# UMP-CMP kinase 1 (C29F7.3) in Caenorhabditis elegans

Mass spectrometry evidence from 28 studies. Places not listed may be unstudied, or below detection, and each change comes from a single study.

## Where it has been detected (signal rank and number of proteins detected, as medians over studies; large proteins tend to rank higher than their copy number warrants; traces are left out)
  gravid adult  no. 580 of 3400 (1 study)
  whole animal  no. 750 of 4300 (3 studies, 330 to 790)
  gonad  no. 640 of 2500 (1 study)
  whole body  no. 930 of 5100 (9 studies, middle half 630 to 1300)
  whole organism  no. 1000 of 4100 (6 studies, 520 to 2400)
  larva  no. 920 of 3300 (1 study)
  L4 larva  no. 1300 of 6000 (1 study)
  adult worm  no. 780 of 2100 (1 study)
  dauer larva  no. 980 of 3100 (1 study)
  intestine  no. 1000 of 2100 (1 study)
  young adult  no. 1700 of 5200 (2 studies, 1500 to 1900)
  embryo  no. 1200 of 1900 (1 study)

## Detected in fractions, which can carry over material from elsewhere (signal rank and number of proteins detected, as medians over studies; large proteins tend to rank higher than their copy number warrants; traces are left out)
  whole-animal lysate, soluble fraction  no. 610 of 4000 (1 study)
  whole-animal lysate, insoluble fraction  no. 590 of 2700 (1 study)
  whole animal, polysomes  no. 700 of 2900 (1 study)
  whole animal, insoluble fraction  no. 1000 of 3900 (1 study)

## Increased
  adult day 5 vs adult day 1 [single whole adult Caenorhabditis elegans worms]: 2.8x (n=11)

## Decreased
  adult day 10 vs adult day 5 [single whole adult Caenorhabditis elegans worms]: 2.8x (n=10)
  ufd-3 mutant vs wild type [whole Caenorhabditis elegans worms]: 1.5x (n=3)
  day 15 vs day 1 of adulthood, wild type [whole adult C. elegans worms]: 2.2x (n=4)

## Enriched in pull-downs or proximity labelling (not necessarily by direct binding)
  ENDU-2::EGFP pull-down vs control pull-down [anti-GFP immunoprecipitates from Caenorhabditis elegans animals]: quantified only in ENDU-2 IP (n=2)

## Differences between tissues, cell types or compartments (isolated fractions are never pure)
  gonad vs intestine [Caenorhabditis elegans]: 7.4x higher (n=3)